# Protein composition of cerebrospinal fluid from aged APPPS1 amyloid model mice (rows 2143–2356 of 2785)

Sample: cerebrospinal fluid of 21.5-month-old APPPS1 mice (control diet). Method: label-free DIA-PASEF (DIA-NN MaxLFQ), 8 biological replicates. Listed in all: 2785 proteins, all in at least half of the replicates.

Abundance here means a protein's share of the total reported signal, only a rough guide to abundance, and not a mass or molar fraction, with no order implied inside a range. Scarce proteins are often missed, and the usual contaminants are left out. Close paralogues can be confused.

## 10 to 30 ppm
- Aak1
- Abat
- Acaa1a
- Adam11
- Adam19
- Adgrb3
- Adgrg1
- Aga
- Ak2
- Alad
- Amdhd2
- Angptl2
- Angptl3
- Ankfy1
- Anxa11
- Ap1m1
- Ap3b1
- Ap3d1
- Arfip1
- Arhgap29
- Arih1
- Arl2
- Atp5f1c
- Bag5
- Bpifb9a
- Brox
- Btf3l4
- C1qtnf1
- Cab39
- Cad
- Camk2g
- Cand2
- Caprin1
- Cartpt
- Casp6
- Cavin2
- Ccdc22
- Ccdc93
- Cdh10
- Cdh6
- Cdh7
- Chil4
- Chst10
- Ciao1
- Ckmt1
- Cln5
- Clpp
- Cnpy4
- Cops5
- Cops6
- Coro7
- Cpped1
- Csk
- Csnk2a1
- Ctnnd1
- Cul3
- Cyb5b
- Cyfip1
- Cyria
- D1Pas1/Ddx3x
- Dbh
- Dctn4
- Ddah1
- Ddost
- Dhx15
- Dlat
- Dlg1
- Dnaja1
- Dnajc8
- Dpp10
- Echdc1
- Echs1
- Eif3m
- Eif5
- Elp1
- Eml4
- Enpp1
- Ero1a
- Fahd2a
- Farsa
- Fhl3
- Fntb
- Fuom
- Gatd1
- Git1
- Glyat
- Gna11/Gnaq
- Gnas
- Gnb2
- Gnl1
- Gpc4
- Gstk1
- Gyg1
- Hnrnpul1
- Ift22
- Ighv1-9
- Il2rg
- Itgam
- Kbtbd11
- Klk1
- Klk1b9
- Lama5
- Lepr
- Lgi1
- Lrp1b
- Lsp1
- Lsr
- Lypla2
- Lzic
- Mapre3
- Mdk
- Mdp1
- Mon2
- Mstn
- Myo18a
- Myof
- Naa10
- Naprt
- Nasp
- Nck1
- Ndufab1
- Ndufs1
- Nek9
- Neto2
- Nherf2
- Nit1
- Notch1
- Nudt14
- Nudt9
- Oxr1
- P4ha1
- Pacsin1
- Paip1
- Parp9
- Parva
- Pbdc1
- Pc
- Pcca
- Pcdhgb6
- Pcnp
- Pcyt1a
- Pdgfra
- Pdgfrb
- Pdgfrl
- Pfdn4
- Pfdn6
- Phykpl
- Pitpnb
- Plcb3
- Plk1
- Ppp1r1b
- Ppp6r3
- Prmt5
- Prps1l1
- Prune1
- Psmd8
- Ptpn6
- Ptprt
- UPF0764 protein C16orf89 homolog (Q3UST5)
- Rab21
- Rab5a
- Rab6a
- Rabggta
- Rala
- Rilpl1
- Rock1
- Rpn1
- Rpn2
- Rps24
- Rrbp1
- S100b
- Sbds
- Sec23b
- Sema4a
- Sema4d
- Septin5
- Serpinb5
- Slamf7
- Slc25a4/Slc25a5
- Slitrk2
- Slitrk3
- Snx9
- Srsf7
- St3gal6
- Stab1
- Stx1b
- Suclg1
- Thsd7a
- Thumpd1
- Tie1
- Timp4
- Tinagl1
- Tln2
- Tmem132d
- Tmpo
- Tnfsf13b
- Tns2
- Trim25
- Tsc22d1
- Ttc1
- Txnrd2
- Uba3
- Uba5
- Ube2v2
- Uggt1
- Uso1
- Usp11
- Vapb
- Vasp
- Vdac1
- Vps25
- Yap1
- Zbp1
- Znf207